## Protein abundance in whole human liver homogenate from resection tissue (1 to 231 of 3708)

Pieces of liver removed during surgery were thawed and homogenized in sucrose buffer, and an aliquot was kept before any centrifugation. The homogenate therefore represents the whole organ: hepatocytes, other liver cells, extracellular matrix and trapped blood.

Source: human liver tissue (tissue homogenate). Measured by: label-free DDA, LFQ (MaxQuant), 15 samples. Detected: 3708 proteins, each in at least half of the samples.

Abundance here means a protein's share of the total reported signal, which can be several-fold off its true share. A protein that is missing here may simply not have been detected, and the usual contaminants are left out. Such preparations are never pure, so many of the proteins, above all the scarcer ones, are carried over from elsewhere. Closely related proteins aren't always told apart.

* CPS1 Carbamoyl-phosphate synthase [ammonia], mitochondrial [3.6%, usual location: mitochondrion and nucleus]
* ADH1B All-trans-retinol dehydrogenase [NAD(+)] ADH1B [2.5%, usual location: cytoplasm]
* ALB Albumin [2.2%, usual location: secreted]
* HBB Hemoglobin subunit beta [2.2%]
* HBA1 Hemoglobin subunit alpha [2.1%]
* ALDOB Fructose-bisphosphate aldolase B [1.2%, usual location: cytoplasm and cytosol]
* ACTG1 Actin, cytoplasmic 2 [1.2%, usual location: cytoplasm and cytoskeleton]
* CES1 Liver carboxylesterase 1 [1.2%, usual location: endoplasmic reticulum and cytoplasm]
* HMGCS2 Hydroxymethylglutaryl-CoA synthase, mitochondrial [0.97%, usual location: mitochondrion]
* EPHX1 Epoxide hydrolase 1 [0.88%, usual location: microsome membrane and endoplasmic reticulum]
* ADH4 All-trans-retinol dehydrogenase [NAD(+)] ADH4 [0.85%, usual location: cytoplasm]
* GLUD1 Glutamate dehydrogenase 1, mitochondrial [0.84%, usual location: mitochondrion and endoplasmic reticulum]
* ALDH1A1 Aldehyde dehydrogenase 1A1 [0.78%, usual location: cytoplasm and cytosol]
* KRT8 Keratin, type II cytoskeletal 8 [0.7%, usual location: cytoplasm and nucleus]
* FABP1 Fatty acid-binding protein, liver [0.68%, usual location: cytoplasm]
* AGXT Alanine--glyoxylate aminotransferase [0.68%, usual location: peroxisome]
* FTCD Formimidoyltransferase-cyclodeaminase [0.67%, usual location: cytoplasm and cytosol]
* ALDH2 Aldehyde dehydrogenase, mitochondrial [0.66%, usual location: mitochondrion]
* ATP5F1B ATP synthase F(1) complex subunit beta, mitochondrial [0.64%, usual location: mitochondrion]
* DCXR L-xylulose reductase [0.62%, usual location: membrane]
* ASS1 Argininosuccinate synthase [0.62%, usual location: cytoplasm and cytosol]
* FASN Fatty acid synthase [0.57%, usual location: cytoplasm and melanosome]
* ACAA2 3-ketoacyl-CoA thiolase, mitochondrial [0.55%, usual location: mitochondrion]
* PEBP1 Phosphatidylethanolamine-binding protein 1 [0.53%, usual location: cytoplasm]
* P4HB Protein disulfide-isomerase [0.53%, usual location: endoplasmic reticulum and melanosome]
* PCK2 Phosphoenolpyruvate carboxykinase [GTP], mitochondrial [0.52%, usual location: mitochondrion]
* BHMT Betaine--homocysteine S-methyltransferase 1 [0.51%, usual location: cytoplasm and cytosol]
* ALDH1L1 Cytosolic 10-formyltetrahydrofolate dehydrogenase [0.5%, usual location: cytoplasm and cytosol]
* GSTA1 Glutathione S-transferase A1 [0.47%, usual location: cytoplasm]
* KRT18 Keratin, type I cytoskeletal 18 [0.47%, usual location: nucleus and cytoplasm]
* ACSL1 Long-chain-fatty-acid--CoA ligase 1 [0.46%, usual location: mitochondrion and peroxisome]
* UGP2 UTP--glucose-1-phosphate uridylyltransferase [0.44%, usual location: cytoplasm]
* MYH9 Myosin-9 [0.41%, usual location: cytoplasm and cytoskeleton]
* HSP90B1 Endoplasmin [0.41%, usual location: endoplasmic reticulum and sarcoplasmic reticulum lumen]
* ECHS1 Enoyl-CoA hydratase, mitochondrial [0.4%, usual location: mitochondrion]
* H3-3A Histone H3.3 [0.4%, usual location: nucleus and chromosome]
* GATM Glycine amidinotransferase, mitochondrial [0.4%, usual location: mitochondrion and cytoplasm]
* H2BC14/H2BC15/H2BC9/… Histone H2B type 1-M [0.38%, usual location: nucleus and chromosome]
* TKFC Triokinase/FMN cyclase [0.38%]
* ACAT1 Acetyl-CoA acetyltransferase, mitochondrial [0.37%, usual location: mitochondrion]
* ATP5F1A ATP synthase F(1) complex subunit alpha, mitochondrial [0.37%, usual location: mitochondrion and cell membrane]
* HSPD1 60 kDa heat shock protein, mitochondrial [0.36%, usual location: mitochondrion]
* CAT Catalase [0.36%, usual location: peroxisome]
* H4C1 Histone H4 [0.35%, usual location: nucleus and chromosome]
* EEF1A1/EEF1A1P5 Elongation factor 1-alpha 1 [0.34%, usual location: cytoplasm and nucleus]
* AOX1 Aldehyde oxidase [0.34%, usual location: cytoplasm]
* MTHFD1 C-1-tetrahydrofolate synthase, cytoplasmic [0.34%, usual location: cytoplasm]
* APOA1 Apolipoprotein A-I [0.34%, usual location: secreted]
* HADHA Trifunctional enzyme subunit alpha, mitochondrial [0.33%, usual location: mitochondrion]
* PYGL Glycogen phosphorylase, liver form [0.33%, usual location: cytoplasm and cytosol]
* ADH1C Alcohol dehydrogenase 1C [0.33%, usual location: cytoplasm]
* AKR1C1 Aldo-keto reductase family 1 member C1 [0.33%, usual location: cytoplasm and cytosol]
* PGM1 Phosphoglucomutase-1 [0.33%, usual location: cytoplasm]
* H2AC20/H2AC18/H2AC7 Histone H2A type 2-C [0.32%, usual location: nucleus and chromosome]
* GAPDH Glyceraldehyde-3-phosphate dehydrogenase [0.32%, usual location: cytoplasm and cytosol]
* ARG1 Arginase-1 [0.31%, usual location: cytoplasm and cytoplasmic granule]
* ANXA6 Annexin A6 [0.31%, usual location: cytoplasm and melanosome]
* EHHADH Peroxisomal bifunctional enzyme [0.3%, usual location: peroxisome]
* CALR Calreticulin [0.3%, usual location: endoplasmic reticulum and cytoplasm]
* PRDX6 Peroxiredoxin-6 [0.3%, usual location: cytoplasm and lysosome]
* FBP1 Fructose-1,6-bisphosphatase 1 [0.29%]
* IDH1 Isocitrate dehydrogenase [NADP] cytoplasmic [0.28%, usual location: cytoplasm and cytosol]
* ABAT 4-aminobutyrate aminotransferase, mitochondrial [0.28%, usual location: mitochondrion]
* C3 Complement C3 [0.27%, usual location: secreted and cell surface]
* TF Serotransferrin [0.27%, usual location: secreted]
* PC Pyruvate carboxylase, mitochondrial [0.27%, usual location: mitochondrion]
* ALDH4A1 Delta-1-pyrroline-5-carboxylate dehydrogenase, mitochondrial [0.27%, usual location: mitochondrion]
* ALDH6A1 Methylmalonate-semialdehyde/malonate-semialdehyde dehydrogenase [acylating], mitochondrial [0.26%, usual location: mitochondrion]
* OTC Ornithine transcarbamylase, mitochondrial [0.26%, usual location: mitochondrion]
* HSP90AA1 Heat shock protein HSP 90-alpha [0.26%, usual location: nucleus and cytoplasm]
* LDHA L-lactate dehydrogenase A chain [0.25%, usual location: cytoplasm]
* GRHPR Glyoxylate reductase/hydroxypyruvate reductase [0.25%]
* GOT2 Aspartate aminotransferase, mitochondrial [0.25%, usual location: mitochondrion and cell membrane]
* HPD 4-hydroxyphenylpyruvate dioxygenase [0.24%, usual location: cytoplasm and endoplasmic reticulum]
* CBR1 Carbonyl reductase [NADPH] 1 [0.24%, usual location: cytoplasm]
* TUBA1B Tubulin alpha-1B chain [0.23%, usual location: cytoplasm and cytoskeleton]
* ACY1 Aminoacylase-1 [0.23%, usual location: cytoplasm]
* COL6A3 Collagen alpha-3(VI) chain [0.23%, usual location: secreted and extracellular space]
* UGT2B7 UDP-glucuronosyltransferase 2B7 [0.23%, usual location: endoplasmic reticulum]
* SOD1 Superoxide dismutase [Cu-Zn] [0.23%, usual location: cytoplasm and nucleus]
* SHMT1 Serine hydroxymethyltransferase, cytosolic [0.23%, usual location: cytoplasm]
* HSPA5 Endoplasmic reticulum chaperone BiP [0.23%, usual location: endoplasmic reticulum and melanosome]
* ETFA Electron transfer flavoprotein subunit alpha, mitochondrial [0.22%, usual location: mitochondrion]
* ENO1 Alpha-enolase [0.22%, usual location: cytoplasm and cell membrane]
* SPTAN1 Spectrin alpha chain, non-erythrocytic 1 [0.22%, usual location: cytoplasm and cytoskeleton]
* PDIA3 Protein disulfide-isomerase A3 [0.22%, usual location: endoplasmic reticulum and melanosome]
* TPI1 Triosephosphate isomerase [0.22%, usual location: cytoplasm]
* ACTN4 Alpha-actinin-4 [0.21%, usual location: nucleus and cytoplasm]
* GOT1 Aspartate aminotransferase, cytoplasmic [0.21%, usual location: cytoplasm]
* AGL Glycogen debranching enzyme [0.21%, usual location: cytoplasm]
* SLC27A5 Long-chain fatty acid transport protein 5 [0.21%, usual location: endoplasmic reticulum and microsome]
* TST Thiosulfate sulfurtransferase [0.21%, usual location: mitochondrion]
* CYB5A Cytochrome b5 [0.21%, usual location: endoplasmic reticulum and microsome membrane]
* SLC25A5 ADP/ATP translocase 2 [0.21%, usual location: mitochondrion and membrane]
* SORD Sorbitol dehydrogenase [0.21%, usual location: mitochondrion and cell projection]
* AKR1A1 Aldo-keto reductase family 1 member A1 [0.21%, usual location: cytoplasm and cytosol]
* ACSM2B Acyl-coenzyme A synthetase ACSM2B, mitochondrial [0.2%, usual location: mitochondrion]
* MTTP Microsomal triglyceride transfer protein large subunit [0.2%, usual location: endoplasmic reticulum and Golgi]
* GANAB Neutral alpha-glucosidase AB [0.2%, usual location: endoplasmic reticulum and Golgi]
* RIDA 2-iminobutanoate/2-iminopropanoate deaminase [0.2%, usual location: cytoplasm and nucleus]
* SELENBP1 Methanethiol oxidase [0.2%, usual location: nucleus and cytoplasm]
* FMO3 Flavin-containing monooxygenase 3 [0.2%, usual location: microsome membrane and endoplasmic reticulum]
* GSTO1 Glutathione S-transferase omega-1 [0.2%, usual location: cytoplasm and cytosol]
* HSD17B6 17-beta-hydroxysteroid dehydrogenase type 6 [0.2%, usual location: microsome membrane and early endosome membrane]
* FTL Ferritin light chain [0.2%, usual location: cytoplasmic vesicle and autophagosome]
* HSPA8 Heat shock cognate 71 kDa protein [0.19%, usual location: cytoplasm and melanosome]
* PRDX1 Peroxiredoxin-1 [0.19%, usual location: cytoplasm and melanosome]
* HADH Hydroxyacyl-coenzyme A dehydrogenase, mitochondrial [0.19%, usual location: mitochondrion]
* IQGAP2 Ras GTPase-activating-like protein IQGAP2 [0.19%]
* HSPE1 10 kDa heat shock protein, mitochondrial [0.19%, usual location: mitochondrion]
* EEF2 Elongation factor 2 [0.18%, usual location: cytoplasm and nucleus]
* CTSD Cathepsin D [0.18%, usual location: lysosome and melanosome]
* ASL Argininosuccinate lyase [0.18%]
* ADH6 Alcohol dehydrogenase 6 [0.18%, usual location: cytoplasm]
* APOB Apolipoprotein B-100 [0.18%, usual location: cytoplasm and secreted]
* MPST 3-mercaptopyruvate sulfurtransferase [0.18%, usual location: cytoplasm and mitochondrion]
* PDIA4 Protein disulfide-isomerase A4 [0.18%, usual location: endoplasmic reticulum and melanosome]
* SERPINA1 Alpha-1-antitrypsin [0.18%, usual location: secreted and endoplasmic reticulum]
* ALDH7A1 Alpha-aminoadipic semialdehyde dehydrogenase [0.18%, usual location: cytoplasm and cytosol]
* CYP2A6 Cytochrome P450 2A6 [0.18%, usual location: endoplasmic reticulum and microsome membrane]
* CA2 Carbonic anhydrase 2 [0.18%, usual location: cytoplasm and cell membrane]
* IDH2 Isocitrate dehydrogenase [NADP], mitochondrial [0.17%, usual location: mitochondrion]
* HSPA9 Stress-70 protein, mitochondrial [0.17%, usual location: mitochondrion and nucleus]
* RPS27A Ubiquitin-ribosomal protein eS31 fusion protein [0.17%, usual location: cytoplasm and nucleus]
* PKLR Pyruvate kinase PKLR [0.17%]
* DECR1 2,4-dienoyl-CoA reductase [(3E)-enoyl-CoA-producing], mitochondrial [0.17%, usual location: mitochondrion]
* ECH1 Delta(3,5)-Delta(2,4)-dienoyl-CoA isomerase, mitochondrial [0.17%, usual location: mitochondrion and peroxisome]
* HADHB Trifunctional enzyme subunit beta, mitochondrial [0.17%, usual location: mitochondrion and endoplasmic reticulum]
* FGA Fibrinogen alpha chain [0.16%, usual location: secreted]
* PGK1 Phosphoglycerate kinase 1 [0.16%, usual location: cytoplasm and cytosol]
* HAO1 2-Hydroxyacid oxidase 1 [0.16%, usual location: peroxisome]
* PFN1 Profilin-1 [0.16%, usual location: cytoplasm and cytoskeleton]
* ACO1 Cytoplasmic aconitate hydratase [0.16%, usual location: cytoplasm and cytosol]
* SLC25A13 Electrogenic aspartate/glutamate antiporter SLC25A13, mitochondrial [0.16%, usual location: mitochondrion]
* NNT NAD(P) transhydrogenase, mitochondrial [0.15%, usual location: mitochondrion]
* ACADSB Short/branched chain specific acyl-CoA dehydrogenase, mitochondrial [0.15%, usual location: mitochondrion]
* SPTBN1 Spectrin beta chain, non-erythrocytic 1 [0.15%, usual location: cytoplasm and cytoskeleton]
* CYP2C8 Cytochrome P450 2C8 [0.15%, usual location: endoplasmic reticulum and microsome membrane]
* MAOB Amine oxidase [flavin-containing] B [0.15%, usual location: mitochondrion]
* FLNB Filamin-B [0.15%, usual location: cytoplasm and cell cortex]
* PTGR1 Prostaglandin reductase 1 [0.15%, usual location: cytoplasm]
* HSD17B4 Peroxisomal multifunctional enzyme type 2 [0.15%, usual location: peroxisome]
* RRBP1 Ribosome-binding protein 1 [0.15%, usual location: endoplasmic reticulum]
* PRDX2 Peroxiredoxin-2 [0.15%, usual location: cytoplasm]
* MDH2 Malate dehydrogenase, mitochondrial [0.15%, usual location: mitochondrion]
* VIM Vimentin [0.15%, usual location: cytoplasm and cytoskeleton]
* TUBB4B Tubulin beta-4B chain [0.14%, usual location: cytoplasm and cytoskeleton]
* ETFB Electron transfer flavoprotein subunit beta [0.14%, usual location: mitochondrion]
* ACADVL Very long-chain specific acyl-CoA dehydrogenase, mitochondrial [0.14%, usual location: mitochondrion]
* SOD2 Superoxide dismutase [Mn], mitochondrial [0.14%, usual location: mitochondrion]
* CNDP2 Cytosolic non-specific dipeptidase [0.14%, usual location: cytoplasm]
* KHK Ketohexokinase [0.14%]
* FTH1 Ferritin heavy chain [0.14%, usual location: cytoplasm and lysosome]
* RPN1 Dolichyl-diphosphooligosaccharide--protein glycosyltransferase subunit 1 [0.14%, usual location: endoplasmic reticulum and melanosome]
* C4B Complement C4-B [0.14%, usual location: secreted and synapse]
* CANX Calnexin [0.14%, usual location: endoplasmic reticulum and mitochondrion]
* SCP2 Sterol carrier protein 2 [0.14%, usual location: peroxisome and cytoplasm]
* FAH Fumarylacetoacetase [0.13%]
* SARDH Sarcosine dehydrogenase, mitochondrial [0.13%, usual location: mitochondrion]
* FN1 Fibronectin [0.13%, usual location: secreted and extracellular space]
* AKR7A3 Aldo-keto reductase family 7 member A3 [0.13%, usual location: cytoplasm]
* BLVRB Flavin reductase (NADPH) [0.13%, usual location: cytoplasm]
* SULT2A1 Sulfotransferase 2A1 [0.13%, usual location: cytoplasm]
* IGHG1 Immunoglobulin heavy constant gamma 1 [0.13%, usual location: secreted and cell membrane]
* CLTC Clathrin heavy chain 1 [0.13%, usual location: cytoplasmic vesicle membrane and membrane]
* ANXA4 Annexin A4 [0.13%, usual location: zymogen granule membrane]
* CYP2C9 Cytochrome P450 2C9 [0.13%, usual location: endoplasmic reticulum and microsome membrane]
* MAT1A S-adenosylmethionine synthase isoform type-1 [0.13%]
* H1-4 Histone H1.4 [0.13%, usual location: nucleus and chromosome]
* ADH1A Alcohol dehydrogenase 1A [0.13%, usual location: cytoplasm]
* FH Fumarate hydratase, mitochondrial [0.13%, usual location: mitochondrion and cytoplasm]
* CRYZ Quinone oxidoreductase [0.13%, usual location: cytoplasm]
* GLYAT Glycine N-acyltransferase [0.12%, usual location: mitochondrion]
* ADH5 Alcohol dehydrogenase class-3 [0.12%, usual location: cytoplasm]
* GPI Glucose-6-phosphate isomerase [0.12%, usual location: cytoplasm and secreted]
* PLEC Plectin [0.12%, usual location: cytoplasm and cytoskeleton]
* PHGDH D-3-phosphoglycerate dehydrogenase [0.12%]
* ACADM Medium-chain specific acyl-CoA dehydrogenase, mitochondrial [0.12%, usual location: mitochondrion]
* CMBL Carboxymethylenebutenolidase homolog [0.12%, usual location: cytoplasm and cytosol]
* GPT Alanine aminotransferase 1 [0.12%, usual location: cytoplasm]
* ACADS Short-chain specific acyl-CoA dehydrogenase, mitochondrial [0.12%, usual location: mitochondrion]
* CA1 Carbonic anhydrase 1 [0.12%, usual location: cytoplasm]
* HP Haptoglobin [0.12%, usual location: secreted]
* PDIA6 Protein disulfide-isomerase A6 [0.12%, usual location: endoplasmic reticulum and cell membrane]
* PHB2 Prohibitin-2 [0.12%, usual location: mitochondrion and cytoplasm]
* AHNAK Neuroblast differentiation-associated protein AHNAK [0.11%, usual location: nucleus]
* CALM2 Calmodulin [0.11%]
* ALDH5A1 Succinate-semialdehyde dehydrogenase, mitochondrial [0.11%, usual location: mitochondrion]
* SULT1A1 Sulfotransferase 1A1 [0.11%, usual location: cytoplasm]
* AIFM1 Apoptosis-inducing factor 1, mitochondrial [0.11%, usual location: mitochondrion and cytoplasm]
* ACAA1 3-ketoacyl-CoA thiolase, peroxisomal [0.11%, usual location: peroxisome]
* EPHX2 Bifunctional epoxide hydrolase 2 [0.11%, usual location: cytoplasm and peroxisome]
* DPYS Dihydropyrimidinase [0.11%]
* PPIB Peptidyl-prolyl cis-trans isomerase B [0.11%, usual location: virion and endoplasmic reticulum]
* RDH16 Retinol dehydrogenase 16 [0.11%, usual location: microsome membrane and endoplasmic reticulum]
* PHB1 Prohibitin 1 [0.11%, usual location: mitochondrion and nucleus]
* YWHAE 14-3-3 protein epsilon [0.11%, usual location: nucleus and cytoplasm]
* GPD1 Glycerol-3-phosphate dehydrogenase [NAD(+)], cytoplasmic [0.11%, usual location: cytoplasm]
* TLN1 Talin-1 [0.11%, usual location: cell projection and ruffle membrane]
* UGT2B15 UDP-glucuronosyltransferase 2B15 [0.11%, usual location: endoplasmic reticulum]
* LMNA Prelamin-A/C [0.11%, usual location: nucleus and nucleoplasm]
* A2M Alpha-2-macroglobulin [0.11%, usual location: secreted]
* DDT/DDTL D-dopachrome decarboxylase [0.11%, usual location: cytoplasm]
* ABHD14B Putative protein-lysine deacylase ABHD14B [0.11%, usual location: cytoplasm and nucleus]
* LAP3 Cytosol aminopeptidase [0.11%, usual location: cytoplasm]
* POR NADPH--cytochrome P450 reductase [0.11%, usual location: endoplasmic reticulum]
* NADK2 NAD kinase 2, mitochondrial [0.1%, usual location: mitochondrion]
* HGD Homogentisate 1,2-dioxygenase [0.1%]
* CYP3A4 Cytochrome P450 3A4 [0.1%, usual location: endoplasmic reticulum and microsome membrane]
* CYP4F3 Cytochrome P450 4F3 [0.1%, usual location: endoplasmic reticulum and microsome membrane]
* FGB Fibrinogen beta chain [0.1%, usual location: secreted]
* DBI Acyl-CoA-binding protein [0.1%, usual location: endoplasmic reticulum and Golgi]
* ALDH1B1 Aldehyde dehydrogenase X, mitochondrial [0.1%, usual location: mitochondrion]
* UGT1A4 UDP-glucuronosyltransferase 1A4 [0.1%, usual location: endoplasmic reticulum]
* HSD17B13 17-beta-hydroxysteroid dehydrogenase 13 [0.1%, usual location: lipid droplet and endoplasmic reticulum]
* CYP2E1 Cytochrome P450 2E1 [0.099%, usual location: endoplasmic reticulum and microsome membrane]
* GSTA2 Glutathione S-transferase A2 [0.099%, usual location: cytoplasm]
* SUCLG2 Succinate--CoA ligase [GDP-forming] subunit beta, mitochondrial [0.099%, usual location: mitochondrion]
* MT-CO2 Cytochrome c oxidase subunit 2 [0.099%, usual location: mitochondrion]
* VCP Transitional endoplasmic reticulum ATPase [0.099%, usual location: cytoplasm and cytosol]
* FGG Fibrinogen gamma chain [0.098%, usual location: secreted]
* ALDH8A1 2-aminomuconic semialdehyde dehydrogenase [0.098%, usual location: cytoplasm]
* TGM2 Protein-glutamine gamma-glutamyltransferase 2 [0.098%, usual location: cytoplasm and cytosol]
* ANXA5 Annexin A5 [0.096%]
* DMGDH Dimethylglycine dehydrogenase, mitochondrial [0.096%, usual location: mitochondrion]
* TPP1 Tripeptidyl-peptidase 1 [0.096%, usual location: lysosome and melanosome]
* MSN Moesin [0.095%, usual location: cell membrane and cytoplasm]
* GDI2 Rab GDP dissociation inhibitor beta [0.095%, usual location: cytoplasm and membrane]
* AKR1C4 Aldo-keto reductase family 1 member C4 [0.094%, usual location: cytoplasm and cytosol]
* HAAO 3-hydroxyanthranilate 3,4-dioxygenase [0.094%, usual location: cytoplasm and cytosol]
* RPN2 Dolichyl-diphosphooligosaccharide--protein glycosyltransferase subunit 2 [0.094%, usual location: endoplasmic reticulum]

Alcohol dehydrogenases (ADH1B, ADH4, ADH1C), aldehyde dehydrogenases and fructose-bisphosphate aldolase B are prominent, reflecting the liver's role in alcohol, retinol and fructose metabolism. Keratins 8 and 18, the intermediate filaments of hepatocytes, are also abundant. Haemoglobin ranks high because the tissue holds blood.